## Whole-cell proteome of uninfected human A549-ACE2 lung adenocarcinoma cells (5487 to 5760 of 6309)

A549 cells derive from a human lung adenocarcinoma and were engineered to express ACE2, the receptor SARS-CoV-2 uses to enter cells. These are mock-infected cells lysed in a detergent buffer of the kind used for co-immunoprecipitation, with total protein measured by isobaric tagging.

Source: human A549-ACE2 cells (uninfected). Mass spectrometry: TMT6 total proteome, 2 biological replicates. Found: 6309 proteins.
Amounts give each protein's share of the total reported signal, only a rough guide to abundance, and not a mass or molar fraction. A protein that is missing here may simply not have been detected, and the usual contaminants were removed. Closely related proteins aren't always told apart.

gene name,description,amount (ppm)
SGF29,SAGA-associated factor 29,13
NIPA1,Magnesium transporter NIPA1,13
BIN3,Bridging integrator 3,13
PUS10,tRNA pseudouridine synthase Pus10,13
TMEM9,Proton-transporting V-type ATPase complex assembly regulator TMEM9,13
AKTIP,AKT-interacting protein,13
STX17,Syntaxin-17,13
GORAB,RAB6-interacting golgin,13
TMEM208,Transmembrane protein 208,13
RSF1,Remodeling and spacing factor 1,13
KIF18A,Kinesin-like protein KIF18A,13
MTMR12,Myotubularin-related protein 12,13
SYNJ1,Phosphoinositide 5-phosphatase,13
KLHL22,Kelch-like protein 22,13
STAT2,Signal transducer and activator of transcription,13
SF3B5,Splicing factor 3B subunit 5,13
RSBN1,Lysine-specific demethylase 9,13
MSL1,Male-specific lethal 1 homolog,13
HJURP,Holliday junction recognition protein,13
TECPR2,Tectonin beta-propeller repeat-containing protein 2,13
TRMT10A,tRNA methyltransferase 10 homolog A,13
PARD6G,Partitioning defective 6 homolog gamma,13
PLEKHF2,Pleckstrin homology domain-containing family F member 2,13
COX20,"Cytochrome c oxidase assembly protein COX20, mitochondrial",13
TMEM132A,Transmembrane protein 132A,13
TMEM120A,Ion channel TACAN,13
DOCK6,Dedicator of cytokinesis protein 6,13
EXTL2,Exostosin-like 2,13
GRK6,G protein-coupled receptor kinase 6,13
PRKAB1,5'-AMP-activated protein kinase subunit beta-1,13
C8orf82,UPF0598 protein C8orf82,13
AAR2,AAR2 splicing factor homolog,13
S1PR3,Sphingosine 1-phosphate receptor 3,13
IRF3,Interferon regulatory factor 3,13
CCND1,G1/S-specific cyclin-D1,13
CMC2,COX assembly mitochondrial protein 2 homolog,13
BCL3,B-cell lymphoma 3 protein,13
ANKRD40,Ankyrin repeat domain-containing protein 40,13
YIF1B,Protein YIF1B,13
CDH2,Cadherin-2,13
ALG11,"GDP-Man:Man(3)GlcNAc(2)-PP-Dol alpha-1,2-mannosyltransferase",13
SELENOO,Selenoprotein O,13
SLBP,Histone RNA hairpin-binding protein,13
RNF169,E3 ubiquitin-protein ligase RNF169,13
H7C1Q1,Cytosolic arginine sensor for mTORC1 subunit 1,13
CLTB,Clathrin light chain B,13
CDC42EP1,Cdc42 effector protein 1,13
THTPA,Thiamine-triphosphatase,13
SOGA3,Protein SOGA3,13
SLC22A5,Organic cation/carnitine transporter 2,13
ISCA1,"Iron-sulfur cluster assembly 1 homolog, mitochondrial",13
ZBTB1,Zinc finger and BTB domain-containing protein 1,13
FOXJ3,"Forkhead box J3, isoform CRA_b",13
PSEN2,Presenilin-2,13
NKIRAS1,NF-kappa-B inhibitor-interacting Ras-like protein 1,13
TYW3,tRNA wybutosine-synthesizing protein 3 homolog,13
CLCN7,H(+)/Cl(-) exchange transporter 7,13
BRMS1L,Breast cancer metastasis-suppressor 1-like protein,13
TK2,"Thymidine kinase 2, mitochondrial",13
TYW5,tRNA wybutosine-synthesizing protein 5,13
MIEF1,Mitochondrial dynamics protein MID51,13
OCIAD2,OCIA domain-containing protein 2,13
NANP,N-acylneuraminate-9-phosphatase,13
OTUD5,OTU domain-containing protein 5,13
NADK,NAD kinase,12
TMEM41A,Transmembrane protein 41A,12
MIB1,E3 ubiquitin-protein ligase MIB1,12
SLC12A6,Solute carrier family 12 member 6,12
BLOC1S1,Biogenesis of lysosome-related organelles complex 1 subunit 1,12
TRIM59-IFT80,Tripartite motif-containing protein 59,12
EYA3,Protein phosphatase EYA3,12
DHRS13,Dehydrogenase/reductase SDR family member 13,12
GBP2,Guanylate-binding protein 2,12
RXYLT1,Ribitol-5-phosphate xylosyltransferase 1,12
ETV6,Transcription factor ETV6,12
CDKN3,Cyclin-dependent kinase inhibitor 3,12
A0A0B4J2A0,FGGY_N domain-containing protein,12
ZNF384,Zinc finger protein 384,12
NFYC,Nuclear transcription factor Y subunit gamma,12
BAP1,Ubiquitin carboxyl-terminal hydrolase,12
ESPL1,Separin,12
CYLD,Deubiquitinating enzyme CYLD,12
ADCY3,Adenylate cyclase type 3,12
ADSS1,Adenylosuccinate synthetase isozyme 1,12
NUDT2,Bis(5'-nucleosyl)-tetraphosphatase [asymmetrical],12
ANKIB1,Ankyrin repeat and IBR domain-containing protein 1,12
ALG14,UDP-N-acetylglucosamine transferase subunit ALG14,12
PI4K2B,Phosphatidylinositol 4-kinase type 2-beta,12
SPNS1,Protein spinster homolog 1,12
MGRN1,E3 ubiquitin-protein ligase MGRN1,12
TRPM4,Transient receptor potential cation channel subfamily M member 4,12
BRK1,Protein BRICK1,12
BCKDK,Branched-chain alpha-ketoacid dehydrogenase kinase,12
NUDT16L1,Tudor-interacting repair regulator protein,12
TRPM7,Non-specific serine/threonine protein kinase,12
KIF18B,Kinesin-like protein,12
RPS27L,40S ribosomal protein S27,12
MYO1F,Unconventional myosin-If,12
VPS37A,Vacuolar protein sorting-associated protein 37A,12
MED25,Mediator complex subunit 25,12
RASA2,Ras GTPase-activating protein 2,12
RSPRY1,RING finger and SPRY domain-containing protein 1,12
SLC49A4,DIRC2 protein,12
INPP5A,Inositol-polyphosphate 5-phosphatase,12
UCKL1,Uridine-cytidine kinase-like 1,12
ACP6,Lysophosphatidic acid phosphatase type 6,12
NOMO2,BOS complex subunit NOMO2,12
NFU1,"NFU1 iron-sulfur cluster scaffold homolog, mitochondrial",12
RBFOX1,RNA binding protein fox-1 homolog 1,12
RHBDD1,Rhomboid-related protein 4,12
MARCHF6,E3 ubiquitin-protein ligase MARCHF6,12
BPGM,Bisphosphoglycerate mutase,12
PPP1R2,Protein phosphatase inhibitor 2,12
TRAPPC6B,Trafficking protein particle complex subunit 6B,12
BCAS2,Pre-mRNA-splicing factor SPF27,12
GARRE1,Granule associated Rac and RHOG effector protein 1,12
AP1S2,AP-1 complex subunit sigma-2,12
RIC8B,Synembryn-B,12
NUDT11,Diphosphoinositol polyphosphate phosphohydrolase 3-beta,12
CASP2,Caspase-2,12
HAUS1,HAUS augmin-like complex subunit 1,12
DTD1,D-aminoacyl-tRNA deacylase 1,12
TPBG,Trophoblast glycoprotein,12
ATXN7L3,Ataxin-7-like protein 3,12
ABHD14B,Putative protein-lysine deacylase ABHD14B,12
IMP3,U3 small nucleolar ribonucleoprotein protein IMP3,12
POU2F1,POU domain protein,12
MKNK1,MAP kinase-interacting serine/threonine-protein kinase 1,12
TAGLN,Transgelin,12
B2M,Beta-2-microglobulin,12
GMIP,GEM-interacting protein,12
IFT52,Intraflagellar transport protein 52 homolog,12
GTPBP1,GTP-binding protein 1,12
A0A494C1P3,MOSC domain-containing protein,12
DGKZ,Diacylglycerol kinase zeta,12
ZNF581,Zinc finger protein 581,11
PLCH1,Phosphoinositide phospholipase C,11
EME1,Structure-specific endonuclease subunit EME1,11
INO80B,INO80 complex subunit B,11
NOVA1,RNA-binding protein Nova-1,11
ENTPD6,Ectonucleoside triphosphate diphosphohydrolase 6,11
ZDHHC7,Palmitoyltransferase ZDHHC7,11
CHCHD1,Small ribosomal subunit protein mS37,11
VPS54,Vacuolar protein sorting-associated protein 54,11
CLDN2,Claudin-2,11
TUBGCP5,Gamma-tubulin complex component,11
KIAA0930,Uncharacterized protein KIAA0930,11
SDC2,Syndecan,11
SIRT5,"NAD-dependent protein deacylase sirtuin-5, mitochondrial",11
CORO1A,Coronin-1A,11
CENPQ,Centromere protein Q,11
SNX11,Sorting nexin-11,11
PANK2,"Pantothenate kinase 2, mitochondrial",11
LIG4,DNA ligase,11
DOCK4,Dedicator of cytokinesis protein 4,11
CSNK1G3,Casein kinase I isoform gamma-3,11
NDRG2,Protein NDRG2,11
GTF3A,Transcription factor IIIA,11
PDXP,Chronophin,11
GRAMD4,GRAM domain-containing protein 4,11
CEACAM5,Carcinoembryonic antigen-related cell adhesion molecule 5,11
HECTD4,Probable E3 ubiquitin-protein ligase HECTD4,11
TEFM,"Transcription elongation factor, mitochondrial",11
FBXW9,F-box/WD repeat-containing protein 9,11
NDST1,Bifunctional heparan sulfate N-deacetylase/N-sulfotransferase 1,11
RFX5,DNA-binding protein RFX5,11
DCAF11,DDB1- and CUL4-associated factor 11,11
MITD1,MIT domain-containing protein 1,11
CPSF4,Cleavage and polyadenylation specificity factor subunit 4,11
LATS1,Serine/threonine-protein kinase LATS1,11
ARHGAP11A,Rho GTPase-activating protein 11A,11
ELOVL1,Very long chain fatty acid elongase 1,11
TNS2,Tensin-2,11
ATP13A3,Cation-transporting ATPase,11
ZFTRAF1,Zinc finger TRAF-type-containing protein 1,11
CD14,Monocyte differentiation antigen CD14,11
HELB,DNA helicase B,11
SLC39A7,Zinc transporter SLC39A7,11
REPIN1,DNA-binding protein REPIN1,11
MRPS14,Small ribosomal subunit protein uS14m,11
MRPL32,Large ribosomal subunit protein bL32m,11
ATP5MJ,"ATP synthase F(0) complex subunit j, mitochondrial",11
NBEAL1,Neurobeachin-like protein 1,11
METTL8,Methyltransferase-like protein,11
COMMD9,COMM domain-containing protein 9,11
PTEN,"Phosphatidylinositol 3,4,5-trisphosphate 3-phosphatase and dual-specificity protein phosphatase PTEN",11
POGLUT3,Protein O-glucosyltransferase 3,11
CDC25B,Protein-tyrosine-phosphatase,11
CAMKK1,Calcium/calmodulin-dependent protein kinase kinase 1,11
CCDC85C,Coiled-coil domain-containing protein 85C,11
MTIF3,"Translation initiation factor IF-3, mitochondrial",11
SHKBP1,"SH3KBP1 binding protein 1, isoform CRA_c",11
CCNT2,Cyclin-T2,11
MRTFA,Myocardin-related transcription factor A,11
CUEDC1,CUE domain-containing protein 1,11
ZNF451,E3 SUMO-protein ligase ZNF451,11
MIGA1,Mitoguardin 1,11
C1orf174,UPF0688 protein C1orf174,11
ITPA,Inosine triphosphate pyrophosphatase,11
ZC3H12A,Endoribonuclease ZC3H12A,11
SPP1,Osteopontin,11
DCTPP1,dCTP pyrophosphatase 1,11
RGS19,Regulator of G-protein signaling 19,11
BEND3,BEN domain-containing protein 3,11
FAM13A,Protein FAM13A,11
B4GALT7,"Beta-1,4-galactosyltransferase 7",11
ATXN7L3B,Ataxin-7-like protein 3B,11
DENND5B,DENN domain-containing protein 5B,11
FZD6,Frizzled-6,11
AAAS,Aladin,11
GCNT3,"Beta-1,3-galactosyl-O-glycosyl-glycoprotein beta-1,6-N-acetylglucosaminyltransferase 3",11
RNF170,E3 ubiquitin-protein ligase RNF170,11
DTNB,Dystrobrevin,11
POLR3H,DNA-directed RNA polymerase III subunit RPC8,11
DENND4A,C-myc promoter-binding protein,11
ALG10,"Dol-P-Glc:Glc(2)Man(9)GlcNAc(2)-PP-Dol alpha-1,2-glucosyltransferase",11
SLC15A4,Solute carrier family 15 member 4,11
MTRF1,"Peptide chain release factor 1, mitochondrial",11
SNX30,Sorting nexin-30,11
EEF2KMT,Protein-lysine N-methyltransferase EEF2KMT,11
MST1R,Macrophage-stimulating protein receptor,11
TDG,G/T mismatch-specific thymine DNA glycosylase,10
PHLDA2,Pleckstrin homology-like domain family A member 2,10
SLC46A1,Proton-coupled folate transporter,10
TMED1,Transmembrane emp24 domain-containing protein 1,10
RC3H1,Roquin-1,10
PXK,PX domain-containing protein kinase-like protein,10
GPRASP2,G-protein coupled receptor-associated sorting protein 2,10
LARP1B,La-related protein 1B,10
SIRT6,NAD-dependent protein deacylase sirtuin-6,10
NPAT,Protein NPAT,10
FARP2,"FERM, ARHGEF and pleckstrin domain-containing protein 2",10
PARP14,Protein mono-ADP-ribosyltransferase PARP14,10
ASPM,Abnormal spindle-like microcephaly-associated protein,10
CYTH3,Cytohesin-3,10
TGFBR2,TGF-beta receptor type-2,10
DGAT1,Diacylglycerol O-acyltransferase 1,10
PIGQ,Phosphatidylinositol N-acetylglucosaminyltransferase subunit Q,10
CWF19L2,CWF19-like protein 2,10
KLHL20,Kelch-like protein 20,10
FAM111A,Serine protease FAM111A,10
BSCL2,Seipin,10
SLC30A6,"Solute carrier family 30 (Zinc transporter), member 6, isoform CRA_b",10
P3H4,Endoplasmic reticulum protein SC65,10
COX18,COX18 protein,10
PAXX,Protein PAXX,10
DHRS11,Dehydrogenase/reductase SDR family member 11,10
MRPS24,Small ribosomal subunit protein uS3m,10
TERF1,Telomeric repeat-binding factor 1,10
NIPA2,Magnesium transporter NIPA2,10
PAAT,ATPase PAAT,10
ZDHHC18,Palmitoyltransferase ZDHHC18,10
C7orf25,UPF0415 protein C7orf25,10
SLC39A11,Zinc transporter ZIP11,10
TAF12,Transcription initiation factor TFIID subunit 12,10
RAD51C,DNA repair protein RAD51 homolog 3,10
S100A16,Protein S100-A16,10
PPP1R13B,Apoptosis-stimulating of p53 protein 1,10
RAB33B,Ras-related protein Rab-33B,10
PLCG2,"1-phosphatidylinositol 4,5-bisphosphate phosphodiesterase gamma",10
MED7,Mediator of RNA polymerase II transcription subunit 7,9.9
TUBA1C,Tubulin alpha chain,9.9
DTNBP1,Dysbindin,9.9
COL18A1,Collagen alpha-1(XVIII) chain,9.9
EVL,Ena/VASP-like protein,9.9
ZMYND11,Zinc finger MYND domain-containing protein 11,9.9
CASP8AP2,CASP8-associated protein 2,9.8
GPRC5B,G-protein coupled receptor family C group 5 member B,9.8
ERC2,ERC protein 2,9.8
AMDHD1,Probable imidazolonepropionase,9.8
MTHFR,Methylenetetrahydrofolate reductase,9.7
CROT,Peroxisomal carnitine O-octanoyltransferase,9.7
SEPTIN6,Septin,9.7
ZBED1,E3 SUMO-protein ligase ZBED1,9.7